# Dissolved organic acids captured by PPL solid-phase extraction from Puget Sound seawater at 8 m (HILIC, negative ion mode)

Water from 8 m depth in Puget Sound, a fjord-like estuary in Washington State, was filtered through 0.2 µm and frozen. The acidified filtrate was concentrated on a PPL cartridge, a polymeric sorbent commonly used to extract dissolved organic matter. Targeted compounds were measured by hydrophilic interaction chromatography with negative-mode mass spectrometry.

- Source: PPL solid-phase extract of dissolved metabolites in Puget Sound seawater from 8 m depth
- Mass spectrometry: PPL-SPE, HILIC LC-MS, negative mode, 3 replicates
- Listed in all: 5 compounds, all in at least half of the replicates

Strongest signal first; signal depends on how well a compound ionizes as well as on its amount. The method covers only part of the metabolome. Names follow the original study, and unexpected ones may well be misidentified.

1. Pyroglutamic acid
2. Salicylic acid
3. 2-Oxoglutaric acid
4. Aconitic acid
5. Resorcylic acid

Pyroglutamic acid gives by far the strongest signal, and it can arise from glutamine or glutamate cyclizing during sample handling or in the ion source. 2-Oxoglutaric and aconitic acids are citric acid cycle intermediates. Salicylic and resorcylic acids are phenolic acids, and in a coastal estuary they may partly reflect land-derived organic matter.